== AB hydrolase-1 domain-containing protein (VIT_05s0077g01990), Vitis vinifera ==

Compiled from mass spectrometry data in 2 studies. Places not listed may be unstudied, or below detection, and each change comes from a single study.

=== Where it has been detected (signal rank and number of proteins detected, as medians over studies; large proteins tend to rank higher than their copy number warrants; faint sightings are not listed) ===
* leaf petiole (Vitis vinifera with Grapevine red blotch virus) — #1100 of 4000 (1 study)
* leaf petiole — #1300 of 3900 (1 study)

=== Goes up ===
* berry mesocarp of Niagara Rosada grapevine; veraison vs pre-veraison: 15× (n=3)
* berry mesocarp of Niagara Rosada grapevine; post-veraison vs pre-veraison: 15× (n=3)